**rplQ (Large ribosomal subunit protein bL17), Streptomyces coelicolor [O86775]**

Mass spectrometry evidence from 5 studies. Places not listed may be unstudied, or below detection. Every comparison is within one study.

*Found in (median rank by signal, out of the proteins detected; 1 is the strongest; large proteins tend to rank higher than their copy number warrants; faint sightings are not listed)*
- cultured cells — rank 120 of 1900 (4 studies, 44 to 210)

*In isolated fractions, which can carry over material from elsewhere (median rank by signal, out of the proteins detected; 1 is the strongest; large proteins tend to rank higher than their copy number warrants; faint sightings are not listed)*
- cultured cells, 70S ribosome fraction — rank 27 of 390 (1 study)

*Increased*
- strain 2H1I vs wild type — Streptomyces coelicolor colonies grown on SFM agar — 1.5-fold (n=3)
- strain 9H1A vs wild type — Streptomyces coelicolor colonies grown on SFM agar — 1.5-fold (n=3)